== Caenorhabditis elegans vha-13 (V-type proton ATPase catalytic subunit A) ==

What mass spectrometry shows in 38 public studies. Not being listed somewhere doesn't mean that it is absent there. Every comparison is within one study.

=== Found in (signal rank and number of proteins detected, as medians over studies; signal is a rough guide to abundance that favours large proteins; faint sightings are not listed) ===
- intestine: rank 14 of 2100 (1 study)
- larva: rank 34 of 3300 (1 study)
- dauer larva: rank 35 of 3100 (1 study)
- whole animal: rank 42 of 4300 (5 studies, 26 to 130)
- young adult: rank 36 of 3000 (4 studies, 23 to 53)
- L4 larva: rank 64 of 3800 (2 studies, 34 to 95)
- gravid adult: rank 71 of 3400 (1 study)
- whole body: rank 86 of 4700 (11 studies, middle half 38 to 120)
- whole organism: rank 100 of 3800 (7 studies, 55 to 140)
- whole body (Caenorhabditis elegans with Salmonella enterica): rank 54 of 320 (1 study)
- adult worm: rank 160 of 2100 (1 study)
- whole worm: rank 220 of 1400 (1 study)
- embryo: rank 260 of 1900 (1 study)
- gonad: rank 310 of 2500 (1 study)
- germline: rank 280 of 720 (1 study)

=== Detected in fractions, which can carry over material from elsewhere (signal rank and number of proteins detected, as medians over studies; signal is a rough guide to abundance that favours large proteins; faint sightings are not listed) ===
- whole-animal lysate, insoluble fraction: rank 18 of 2700 (1 study)
- whole-animal lysate, soluble fraction: rank 31 of 4000 (1 study)
- whole animal, insoluble fraction: rank 67 of 3900 (1 study)
- L4 larva, mitochondria: rank 140 of 5900 (1 study)
- larva, soluble fraction: rank 62 of 790 (1 study)
- whole animal, polysomes: rank 180 of 2900 (1 study)

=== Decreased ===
- added Sip1 vs no added chaperone — soluble fraction of lysate from non-synchronized hsp-17 deletion Caenorhabditis elegans heated at 37 °C — 1.7× (n=4)
- daf-2(e1370) vs wild type, both at day 15 of adulthood — whole adult C. elegans worms — 1.5× (n=4)

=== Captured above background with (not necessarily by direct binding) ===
- telomeric DNA (TTAGGC)n pull-down vs control DNA (AGGTCA)n pull-down — biotinylated DNA pull-downs from nuclear-enriched extracts of gravid adult Caenorhabditis elegans — 3.3× (n=8, technical repeats)

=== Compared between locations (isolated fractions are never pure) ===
- gonad vs intestine, single-worm tissue — Caenorhabditis elegans — 20× lower (n=6)
- gonad vs intestine, tissue pooled from five worms — Caenorhabditis elegans — 35× lower (n=4)
- gonad vs intestine — Caenorhabditis elegans — 34× lower (n=3)